== Proteome of Amphibalanus amphitrite cyprid larvae treated with the antifouling compound albofungin versus untreated cyprids ==

Albofungin is a polycyclic xanthone natural product from Streptomyces bacteria that is being studied as an antifouling agent because it stops barnacle larvae from settling. Cyprid larvae of the striped barnacle Amphibalanus amphitrite, the stage that attaches to surfaces, were exposed to albofungin or kept untreated. Whole larvae were then compared by label-free proteomics to see which processes the compound disturbs.

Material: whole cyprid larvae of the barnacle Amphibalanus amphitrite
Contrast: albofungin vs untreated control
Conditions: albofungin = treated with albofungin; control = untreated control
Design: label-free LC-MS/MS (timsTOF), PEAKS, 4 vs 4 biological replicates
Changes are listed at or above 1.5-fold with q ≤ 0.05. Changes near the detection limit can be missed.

Of 2774 proteins compared, 62 were higher and 35 lower in “albofungin” than in “control”.

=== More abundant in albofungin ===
gene or accession	protein	fold	consistent replicates
XP_043191222.1	low-density lipoprotein receptor-related protein 2-like isoform X1	96-fold	3/3
XP_043218990.1	nucleolar protein dao-5-like	63-fold	3/3
XP_043222336.1	nucleolar protein dao-5-like isoform X3	61-fold	3/3
XP_043240599.1	uncharacterized protein LOC122391084 isoform X10	49-fold	4/4
XP_043224071.1	nuclear pore complex protein Nup50-like	42-fold	2/2
XP_043240597.1	uncharacterized protein LOC122391084 isoform X8	42-fold	3/3
XP_043240598.1	uncharacterized protein LOC122391084 isoform X9	39-fold	2/2
XP_043206861.1	sorting nexin-32-like isoform X2	37-fold	4/4
XP_043245145.1	microtubule-actin cross-linking factor 1-like isoform X39	30-fold	4/4
XP_043217277.1	uncharacterized protein LOC122379288	29-fold	4/4
XP_043222777.1	uncharacterized protein LOC122382003	21-fold	4/4
XP_043207177.1	2-aminomuconic semialdehyde dehydrogenase-like	18-fold	2/2
XP_043203540.1	probable thiopurine S-methyltransferase	16-fold	4/4
XP_043228969.1	nucleoprotein TPR-like isoform X2	11-fold	4/4
XP_043234565.1	vitellogenin-3-like	9.7-fold	4/4
XP_043217956.1	alpha-2-macroglobulin-like isoform X12	9.7-fold	4/4
XP_043209217.1	serine/arginine-rich splicing factor 2-like	8.6-fold	4/4
XP_043215270.1	contactin-like	7.2-fold	4/4
XP_043219241.1	cytochrome P450 3A31-like	6.5-fold	4/4
XP_043190061.1	apolipoprotein D-like	6.4-fold	3/3
XP_043205201.1	coagulation factor X-like	6.4-fold	4/4
XP_043228923.1	peroxidase-like	6.4-fold	4/4
XP_043226686.1	uncharacterized protein LOC122383894	6.2-fold	4/4
XP_043243988.1	methyl farnesoate epoxidase-like	5.5-fold	4/4
XP_043199933.1	kinesin heavy chain-like	5.4-fold	4/4
XP_043225933.1	neuroblast differentiation-associated protein AHNAK-like	4.5-fold	4/4
XP_043239908.1	oxysterol-binding protein 1-like isoform X2	4.5-fold	4/4
XP_043212518.1	trypsin-1-like	4.5-fold	4/4
XP_043216653.1	myosin heavy chain non-muscle-like isoform X5	4.2-fold	4/4
XP_043234440.1	oxysterol-binding protein 1-like isoform X1	4.1-fold	4/4
XP_043203288.1	uncharacterized protein LOC122371205	3.9-fold	4/4
XP_043217879.1	spectrin alpha chain-like	3.9-fold	4/4
XP_043216003.1	superoxide dismutase	3.3-fold	3/3
XP_043246396.1	fasciclin-1-like isoform X2	3.3-fold	4/4
XP_043196923.1	peroxidase-like isoform X1	3.1-fold	4/4
XP_043211008.1	calnexin-like isoform X2	3.1-fold	4/4
XP_043209961.1	paramyosin long form-like	3-fold	4/4
XP_043228508.1	phospholipase A-2-activating protein-like	3-fold	4/4
XP_043222740.1	cathepsin D-like	2.9-fold	4/4
XP_043216536.1	paramyosin long form-like isoform X1	2.9-fold	4/4
XP_043223812.1	medium-chain acyl-CoA ligase ACSF2 mitochondrial-like	2.9-fold	3/3
XP_043245899.1	heat shock protein 83-like	2.7-fold	4/4
XP_043205669.1	protein Skeletor isoforms B/C-like partial	2.6-fold	4/4
XP_043214016.1	laminin subunit gamma-1-like	2.5-fold	4/4
XP_043235632.1	uncharacterized protein LOC122388517	2.5-fold	3/3
XP_043217694.1	talin-2-like isoform X6	2.5-fold	3/3
XP_043240616.1	endoplasmic reticulum chaperone BiP-like	2.5-fold	4/4
XP_043235801.1	uncharacterized protein LOC122388641	2.5-fold	4/4
XP_043242515.1	glycogen [starch] synthase-like	2.4-fold	4/4
XP_043207193.1	guanine nucleotide-binding protein G(I)/G(S)/G(T) subunit beta-1 isoform X1	2.3-fold	4/4
XP_043190345.1	band 7 protein AGAP004871-like	2.3-fold	4/4
XP_043217348.1	laminin subunit alpha-like	2.2-fold	4/4
XP_043210558.1	translocon-associated protein subunit alpha-like	2.2-fold	4/4
XP_043229875.1	endocuticle structural glycoprotein SgAbd-4-like isoform X1	2.1-fold	4/4
XP_043196210.1	glyceraldehyde-3-phosphate dehydrogenase 2-like	1.9-fold	4/4
XP_043218729.1	uncharacterized protein LOC122380044	1.9-fold	4/4
XP_043217629.1	cytochrome c	1.9-fold	4/4
XP_043193355.1	murinoglobulin-2-like isoform X3	1.9-fold	4/4
XP_043190984.1	vitellogenin-like isoform X1	1.9-fold	4/4
XP_043199373.1	peroxidase-like	1.7-fold	4/4
XP_043223097.1	laminin subunit beta-1-like	1.6-fold	4/4
XP_043201674.1	dihydropyrimidinase-like	1.5-fold	4/4

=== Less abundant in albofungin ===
gene or accession	protein name	fold	consistent replicates
XP_043213286.1	calbindin-32-like isoform X4	110-fold	2/2
XP_043235472.1	gelsolin cytoplasmic-like isoform X8	52-fold	4/4
XP_043214625.1	NADH dehydrogenase [ubiquinone] iron-sulfur protein 3 mitochondrial-like	27-fold	4/4
XP_043218555.1	LIM and SH3 domain protein 1-like isoform X2	26-fold	4/4
XP_043201677.1	uncharacterized protein LOC122370276	7.9-fold	2/2
XP_043204338.1	glutamine synthetase-like	7-fold	2/2
XP_043208688.1	myosin heavy chain muscle-like isoform X6	5.7-fold	2/2
XP_043211937.1	stress-activated protein kinase JNK-like	5.2-fold	4/4
XP_043212361.1	peptidyl-prolyl cis-trans isomerase FKBP9-like	4.8-fold	4/4
XP_043197305.1	BTB/POZ domain-containing protein kctd15-like	4.2-fold	4/4
XP_043213786.1	D-3-phosphoglycerate dehydrogenase-like	3.8-fold	4/4
XP_043205449.1	cuticle protein 21-like	3.7-fold	3/3
XP_043215932.1	V-type proton ATPase subunit S1-like isoform X1	3.5-fold	4/4
XP_043189129.1	lysosomal alpha-mannosidase-like	3-fold	3/3
XP_043211039.1	peptidyl-prolyl cis-trans isomerase A2-like isoform X2	2.5-fold	4/4
XP_043228043.1	uncharacterized protein LOC122384569	2.4-fold	4/4
XP_043192639.1	uncharacterized protein LOC122365467 isoform X2	2.4-fold	4/4
XP_043219758.1	sulfotransferase family cytosolic 1B member 1-like	2.3-fold	4/4
XP_043244099.1	electron transfer flavoprotein subunit beta-like	2.3-fold	4/4
XP_043196408.1	UDP-glucose 4-epimerase-like isoform X1	2.2-fold	4/4
XP_043231759.1	arrestin homolog	2.2-fold	4/4
XP_043209538.1	sepiapterin reductase-like	2.1-fold	4/4
XP_043229611.1	regulator of microtubule dynamics protein 1-like	2.1-fold	4/4
XP_043216508.1	peptidyl-prolyl cis-trans isomerase A2-like isoform X3	1.9-fold	4/4
XP_043238339.1	corticosteroid-binding globulin-like	1.9-fold	4/4
XP_043240748.1	chitooligosaccharidolytic beta-N-acetylglucosaminidase-like	1.9-fold	4/4
XP_043243283.1	methionine aminopeptidase 2-like isoform X2	1.8-fold	4/4
XP_043232686.1	nascent polypeptide-associated complex subunit alpha-like	1.7-fold	4/4
XP_043241034.1	arginine kinase Scy p 2.0101	1.7-fold	4/4
XP_043244027.1	MICOS complex subunit MIC19-like	1.7-fold	4/4
XP_043188085.1	endochitinase-like	1.6-fold	4/4
XP_043192954.1	60S ribosomal protein L36-like	1.6-fold	4/4
XP_043189073.1	V-type proton ATPase subunit E-like	1.6-fold	4/4
XP_043235539.1	V-type proton ATPase catalytic subunit A	1.6-fold	4/4
XP_043244897.1	26S proteasome non-ATPase regulatory subunit 14 isoform X1	1.5-fold	4/4

Proteins that rise with albofungin include nuclear and nucleolar components such as Nup50-like, TPR-like and dao-5-like proteins. Vitellogenin-3-like, a cytochrome P450 3A-like enzyme and a methyl farnesoate epoxidase-like enzyme also rise; in crustaceans, methyl farnesoate is the juvenile-hormone-like sesquiterpenoid. Calbindin-like, gelsolin-like, LIM and SH3 domain protein-like and muscle myosin heavy chain-like proteins fall. The largest fold changes likely involve proteins near the detection limit in one group, so their exact sizes are uncertain.